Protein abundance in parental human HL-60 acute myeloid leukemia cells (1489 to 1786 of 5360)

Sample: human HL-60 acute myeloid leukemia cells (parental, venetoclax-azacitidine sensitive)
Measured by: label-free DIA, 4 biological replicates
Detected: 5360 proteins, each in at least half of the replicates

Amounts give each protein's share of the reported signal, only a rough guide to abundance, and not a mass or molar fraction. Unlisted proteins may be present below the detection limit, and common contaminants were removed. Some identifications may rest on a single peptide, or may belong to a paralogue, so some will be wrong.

symbol,description,abundance (ppm)
VPS18,Vacuolar protein sorting-associated protein 18 homolog,68
SYNGR2,Synaptogyrin-2,67
THOC7,THO complex subunit 7,67
TIMM10,Mitochondrial import inner membrane translocase subunit Tim10,67
TRIP6,Thyroid receptor-interacting protein 6,67
POLR3C,DNA-directed RNA polymerase III subunit RPC3,67
NIPBL,Nipped-B-like protein,67
ABT1,Activator of basal transcription 1,67
WDR75,WD repeat-containing protein 75,67
SRA1,Steroid receptor RNA activator 1,67
RHOXF2B/RHOXF2,Rhox homeobox family member 2B,67
WDR55,WD repeat-containing protein 55,67
DPM1,Dolichol-phosphate mannosyltransferase subunit 1,67
NOL9,Polynucleotide 5'-hydroxyl-kinase NOL9,67
GMPPA,Mannose-1-phosphate guanylyltransferase regulatory subunit alpha,67
PSME3,Proteasome activator complex subunit 3,66
STXBP3,Syntaxin-binding protein 3,66
RPS6KA4,Ribosomal protein S6 kinase alpha-4,66
EXOC7,Exocyst complex component 7,66
NUDCD2,NudC domain-containing protein 2,66
MRPL46,Large ribosomal subunit protein mL46,66
GOLGA2,Golgin subfamily A member 2,66
GLUD1,"Glutamate dehydrogenase 1, mitochondrial",66
MTX2,Metaxin-2,66
MRPS22,Small ribosomal subunit protein mS22,66
HSP90AB2P,Putative heat shock protein HSP 90-beta 2,66
RHEB,GTP-binding protein Rheb,66
COX20,"Cytochrome c oxidase assembly protein COX20, mitochondrial",66
CEPT1,Choline/ethanolaminephosphotransferase 1,65
BAG2,BAG family molecular chaperone regulator 2,65
FUBP1,Far upstream element-binding protein 1,65
CCDC12,Coiled-coil domain-containing protein 12,65
FOXK1,Forkhead box protein K1,65
MAGT1,Dolichyl-diphosphooligosaccharide--protein glycosyltransferase subunit MAGT1,65
TNFAIP8L2,Tumor necrosis factor alpha-induced protein 8-like protein 2,65
LLPH,Protein LLP homolog,65
SCAMP3,Secretory carrier-associated membrane protein 3,65
NEMF,Ribosome quality control complex subunit NEMF,65
NELFA,Negative elongation factor A,65
NUDT3,Diphosphoinositol polyphosphate phosphohydrolase 1,65
NDUFS6,"NADH dehydrogenase [ubiquinone] iron-sulfur protein 6, mitochondrial",64
NME1,Nucleoside diphosphate kinase A,64
CTU2,Cytoplasmic tRNA 2-thiolation protein 2,64
LRWD1,Leucine-rich repeat and WD repeat-containing protein 1,64
TXN,Thioredoxin,64
RABL3,Rab-like protein 3,64
POP1,Ribonucleases P/MRP protein subunit POP1,64
MRPS27,Small ribosomal subunit protein mS27,64
ERLIN1,Erlin-1,64
PRKAA1,5'-AMP-activated protein kinase catalytic subunit alpha-1,64
MRPS31,Small ribosomal subunit protein mS31,64
DNAJC13,DnaJ homolog subfamily C member 13,63
SCO1,"Protein SCO1 homolog, mitochondrial",63
LYSMD2,LysM and putative peptidoglycan-binding domain-containing protein 2,63
XPO4,Exportin-4,63
RCN2,Reticulocalbin-2,63
NOL11,Nucleolar protein 11,63
RTF2,Replication termination factor 2,63
GADD45GIP1,Large ribosomal subunit protein mL64,63
CDC45,Cell division control protein 45 homolog,63
LAMTOR4,Ragulator complex protein LAMTOR4,63
MACROD1,ADP-ribose glycohydrolase MACROD1,63
METTL5,rRNA N(6)-adenosine-methyltransferase METTL5,63
FLOT2,Flotillin-2,63
MRPL40,Large ribosomal subunit protein mL40,63
ASCC3,Activating signal cointegrator 1 complex subunit 3,63
HSP90AB3P,Putative heat shock protein HSP 90-beta-3,63
SLC2A1,"Solute carrier family 2, facilitated glucose transporter member 1",63
KLC1,Kinesin light chain 1,62
DECR1,"2,4-dienoyl-CoA reductase [(3E)-enoyl-CoA-producing], mitochondrial",62
TST,Thiosulfate sulfurtransferase,62
FKBP5,Peptidyl-prolyl cis-trans isomerase FKBP5,62
SLX9,Ribosome biogenesis protein SLX9 homolog,62
MCAT,"Malonyl-CoA-acyl carrier protein transacylase, mitochondrial",62
BRK1,Protein BRICK1,62
GDI1,Rab GDP dissociation inhibitor alpha,62
PREB,Guanine nucleotide-exchange factor SEC12,62
TIMM8A,Mitochondrial import inner membrane translocase subunit Tim8 A,62
NIPSNAP3A,Protein NipSnap homolog 3A,62
ARL2,ADP-ribosylation factor-like protein 2,62
TM9SF4,Transmembrane 9 superfamily member 4,62
CCZ1B/CCZ1,Vacuolar fusion protein CCZ1 homolog B,62
GALNT1,Polypeptide N-acetylgalactosaminyltransferase 1,62
NDUFB10,NADH dehydrogenase [ubiquinone] 1 beta subcomplex subunit 10,62
BRD1,Bromodomain-containing protein 1,61
KPNA4,Importin subunit alpha-3,61
POLR2C,DNA-directed RNA polymerase II subunit RPB3,61
ARF6,ADP-ribosylation factor 6,61
MRPS26,Small ribosomal subunit protein mS26,61
NELFCD,Negative elongation factor C/D,61
MRPL2,Large ribosomal subunit protein uL2m,61
BCCIP,BRCA2 and CDKN1A-interacting protein,61
CA2,Carbonic anhydrase 2,61
CAPNS1,Calpain small subunit 1,61
RABEP2,Rab GTPase-binding effector protein 2,61
POLR1E,DNA-directed RNA polymerase I subunit RPA49,61
DHFR,Dihydrofolate reductase,61
LSM12,Protein LSM12,61
PTGES2,Prostaglandin E synthase 2,61
CHMP1B,Charged multivesicular body protein 1b,61
POLR3A,DNA-directed RNA polymerase III subunit RPC1,61
HTATSF1,17S U2 SnRNP complex component HTATSF1,61
STOM,Stomatin,61
ELF1,ETS-related transcription factor Elf-1,61
NXF1,Nuclear RNA export factor 1,60
ANXA3,Annexin A3,60
HIBADH,"3-hydroxyisobutyrate dehydrogenase, mitochondrial",60
CTSG,Cathepsin G,60
LRRC8C,Volume-regulated anion channel subunit LRRC8C,60
POLR2F,"DNA-directed RNA polymerases I, II, and III subunit RPABC2",60
NLRP13,"NACHT, LRR and PYD domains-containing protein 13",60
CUSTOS,Protein CUSTOS,60
DNAJB1,DnaJ homolog subfamily B member 1,60
TRMT61A,tRNA (adenine(58)-N(1))-methyltransferase catalytic subunit TRMT61A,60
PFDN5,Prefoldin subunit 5,60
MRPL28,Large ribosomal subunit protein bL28m,60
TMX3,Protein disulfide-isomerase TMX3,59
DCP1A,mRNA-decapping enzyme 1A,59
NOP9,Nucleolar protein 9,59
MRPS30,Large ribosomal subunit protein mL65,59
MAK16,Protein MAK16 homolog,59
FAM162A,Protein FAM162A,59
BRI3BP,BRI3-binding protein,58
MAIP1,"m-AAA protease-interacting protein 1, mitochondrial",58
SAAL1,Protein SAAL1,58
PDCD6IP,Programmed cell death 6-interacting protein,58
GPS1,COP9 signalosome complex subunit 1,58
CD81,CD81 antigen,58
UBR5,E3 ubiquitin-protein ligase UBR5,58
TACC3,Transforming acidic coiled-coil-containing protein 3,58
DCAF7,DDB1- and CUL4-associated factor 7,58
TXNRD1,"Thioredoxin reductase 1, cytoplasmic",58
PPIE,Peptidyl-prolyl cis-trans isomerase E,57
SURF6,Surfeit locus protein 6,57
RNF126,E3 ubiquitin-protein ligase RNF126,57
MVD,Diphosphomevalonate decarboxylase,57
TUBA1C,Tubulin alpha-1C chain,57
SLC7A5,Large neutral amino acids transporter small subunit 1,57
EHMT2,Histone-lysine N-methyltransferase EHMT2,57
CXXC1,CXXC-type zinc finger protein 1,57
LACTB2,Endoribonuclease LACTB2,57
SMS,Spermine synthase,57
USP9X,Ubiquitin carboxyl-terminal hydrolase 9X,57
RABIF,Guanine nucleotide exchange factor MSS4,57
TBCB,Tubulin-folding cofactor B,56
AP3S1,AP-3 complex subunit sigma-1,56
PRKAR1A,cAMP-dependent protein kinase type I-alpha regulatory subunit,56
VPS26B,Vacuolar protein sorting-associated protein 26B,56
ARPC1A,Actin-related protein 2/3 complex subunit 1A,56
CBX8,Chromobox protein homolog 8,56
UBE2G2,Ubiquitin-conjugating enzyme E2 G2,56
PDZD8,PDZ domain-containing protein 8,56
SEC23A,Protein transport protein Sec23A,56
EML2,Echinoderm microtubule-associated protein-like 2,56
DOK3,Docking protein 3,55
PIH1D1,PIH1 domain-containing protein 1,55
GNB4,Guanine nucleotide-binding protein subunit beta-4,55
MSH2,DNA mismatch repair protein Msh2,55
RBM27,RNA-binding protein 27,55
ARGLU1,Arginine and glutamate-rich protein 1,55
RSU1,Ras suppressor protein 1,55
SLTM,SAFB-like transcription modulator,55
CUL5,Cullin-5,55
ENY2,Transcription and mRNA export factor ENY2,55
RBM8A,RNA-binding protein 8A,55
SSNA1,Microtubule nucleation factor SSNA1,55
WDR33,pre-mRNA 3' end processing protein WDR33,55
MFN2,Mitofusin-2,55
BOLL,Protein boule-like,55
DDX24,ATP-dependent RNA helicase DDX24,55
TMA7,Translation machinery-associated protein 7,55
ERCC5,DNA excision repair protein ERCC-5,55
RBM7,RNA-binding protein 7,55
TBCC,Tubulin-specific chaperone C,55
NENF,Neudesin,55
OCIAD2,OCIA domain-containing protein 2,55
PSMB10,Proteasome subunit beta type-10,55
HNRNPK,Heterogeneous nuclear ribonucleoprotein K,55
CHAF1B,Chromatin assembly factor 1 subunit B,55
PAPOLA,Poly(A) polymerase alpha,55
ENO3,Beta-enolase,55
RPL36AL,Ribosomal protein eL42-like,55
PLCG1,"1-phosphatidylinositol 4,5-bisphosphate phosphodiesterase gamma-1",54
IMPA1,Inositol monophosphatase 1,54
ABHD14B,Putative protein-lysine deacylase ABHD14B,54
MRPS6,Small ribosomal subunit protein bS6m,54
DESI1,Desumoylating isopeptidase 1,54
DDX55,ATP-dependent RNA helicase DDX55,54
DIS3,Exosome complex exonuclease RRP44,54
NAA35,"N-alpha-acetyltransferase 35, NatC auxiliary subunit",54
QRICH1,Transcriptional regulator QRICH1,54
PPIP5K2,Inositol hexakisphosphate and diphosphoinositol-pentakisphosphate kinase 2,54
SMAD2,Mothers against decapentaplegic homolog 2,54
CENPF,Centromere protein F,54
IVD,"Isovaleryl-CoA dehydrogenase, mitochondrial",54
LRRK1,Leucine-rich repeat serine/threonine-protein kinase 1,54
POLR2L,"DNA-directed RNA polymerases I, II, and III subunit RPABC5",54
SNAPIN,SNARE-associated protein Snapin,54
CHCHD2,Coiled-coil-helix-coiled-coil-helix domain-containing protein 2,53
ACLY,ATP-citrate synthase,53
YME1L1,ATP-dependent zinc metalloprotease YME1L1,53
LSM5,U6 snRNA-associated Sm-like protein LSm5,53
HACD3,Very-long-chain (3R)-3-hydroxyacyl-CoA dehydratase 3,53
SURF2,Surfeit locus protein 2,53
NUBP1,Cytosolic Fe-S cluster assembly factor NUBP1,53
MED17,Mediator of RNA polymerase II transcription subunit 17,53
AP1G2,AP-1 complex subunit gamma-like 2,53
THAP11,THAP domain-containing protein 11,53
REPS1,RalBP1-associated Eps domain-containing protein 1,53
HPDL,4-hydroxyphenylpyruvate dioxygenase-like protein,53
LRCH4,Leucine-rich repeat and calponin homology domain-containing protein 4,53
SMYD5,Protein-lysine N-trimethyltransferase SMYD5,53
GGA2,ADP-ribosylation factor-binding protein GGA2,53
EFTUD2,116 kDa U5 small nuclear ribonucleoprotein component,53
RPL7L1,Ribosomal protein uL30-like,53
SS18,Protein SSXT,53
FTO,Alpha-ketoglutarate-dependent dioxygenase FTO,53
ARHGEF6,Rho guanine nucleotide exchange factor 6,53
SLC25A13,"Electrogenic aspartate/glutamate antiporter SLC25A13, mitochondrial",53
BTF3,Transcription factor BTF3,53
VPS11,Vacuolar protein sorting-associated protein 11 homolog,52
HEATR3,HEAT repeat-containing protein 3,52
UPF3B,Regulator of nonsense transcripts 3B,52
PRG2,Bone marrow proteoglycan,52
DDX28,Probable ATP-dependent RNA helicase DDX28,52
TRUB1,Pseudouridylate synthase TRUB1,52
HSPA1A/HSPA1B,Heat shock 70 kDa protein 1A,52
PLAA,Phospholipase A-2-activating protein,52
MYO9B,Unconventional myosin-IXb,52
METTL3,N(6)-adenosine-methyltransferase catalytic subunit METTL3,52
CNN2,Calponin-2,52
FAR1,Fatty acyl-CoA reductase 1,52
VPS33A,Vacuolar protein sorting-associated protein 33A,52
TACO1,Translational activator of cytochrome c oxidase 1,52
GSS,Glutathione synthetase,52
PCF11,Pre-mRNA cleavage complex 2 protein Pcf11,52
MRPL48,Large ribosomal subunit protein mL48,52
WDR77,Methylosome protein WDR77,52
NDUFB3,NADH dehydrogenase [ubiquinone] 1 beta subcomplex subunit 3,52
EXOC4,Exocyst complex component 4,52
MRM1,"rRNA methyltransferase 1, mitochondrial",51
RASSF2,Ras association domain-containing protein 2,51
PDCD6,Programmed cell death protein 6,51
RBM5,RNA-binding protein 5,51
BLM,RecQ-like DNA helicase BLM,51
MEPCE,7SK snRNA methylphosphate capping enzyme,51
ESS2,Splicing factor ESS-2 homolog,51
IRGQ,Immunity-related GTPase family Q protein,51
CDKAL1,Threonylcarbamoyladenosine tRNA methylthiotransferase,51
YJU2,Splicing factor YJU2,51
HAGH,"Hydroxyacylglutathione hydrolase, mitochondrial",51
RBMX2,"RNA-binding motif protein, X-linked 2",51
DIMT1,Dimethyladenosine transferase,51
VAC14,Protein VAC14 homolog,51
PSMD10,26S proteasome non-ATPase regulatory subunit 10,51
ACTA1,"Actin, alpha skeletal muscle",50
SWAP70,Switch-associated protein 70,50
NDUFA12,NADH dehydrogenase [ubiquinone] 1 alpha subcomplex subunit 12,50
SMAD4,Mothers against decapentaplegic homolog 4,50
PPP1R27,Protein phosphatase 1 regulatory subunit 27,50
REXO4,RNA exonuclease 4,50
MRPL53,Large ribosomal subunit protein mL53,50
NDUFAB1,"Acyl carrier protein, mitochondrial",50
TARS2,"Threonine--tRNA ligase, mitochondrial",50
SEC24B,Protein transport protein Sec24B,50
DDX49,Probable ATP-dependent RNA helicase DDX49,50
DCUN1D1,DCN1-like protein 1,50
CAPN7,Calpain-7,50
PDCL3,Phosducin-like protein 3,49
AUP1,Lipid droplet-regulating VLDL assembly factor AUP1,49
ACAA1,"3-ketoacyl-CoA thiolase, peroxisomal",49
FRYL,Protein furry homolog-like,49
RAB4A,Ras-related protein Rab-4A,49
ADAM10,Disintegrin and metalloproteinase domain-containing protein 10,49
NCAPH,Condensin complex subunit 2,49
PANK4,4'-phosphopantetheine phosphatase,49
LEMD2,LEM domain-containing protein 2,49
FAM114A2,Protein FAM114A2,49
CSRP1,Cysteine and glycine-rich protein 1,49
TIMM50,Mitochondrial import inner membrane translocase subunit TIM50,49
FPGS,"Folylpolyglutamate synthase, mitochondrial",49
SAFB2,Scaffold attachment factor B2,48
YARS2,"Tyrosine--tRNA ligase, mitochondrial",48
CISD2,CDGSH iron-sulfur domain-containing protein 2,48
SLC25A20,Mitochondrial carnitine/acylcarnitine carrier protein,48
CDCA8,Borealin,48
POLR3F,DNA-directed RNA polymerase III subunit RPC6,48
SPEN,Msx2-interacting protein,48
EXOSC5,Exosome complex component RRP46,48
SACM1L,Phosphatidylinositol-3-phosphatase SAC1,48
U2AF1,Splicing factor U2AF 35 kDa subunit,48
SUPT4H1,Transcription elongation factor SPT4,48
NDUFAF4,NADH dehydrogenase [ubiquinone] 1 alpha subcomplex assembly factor 4,48
DUSP12,Dual specificity protein phosphatase 12,48
PSME1,Proteasome activator complex subunit 1,48
CDK4,Cyclin-dependent kinase 4,47
WDR76,WD repeat-containing protein 76,47
KTI12,Protein KTI12 homolog,47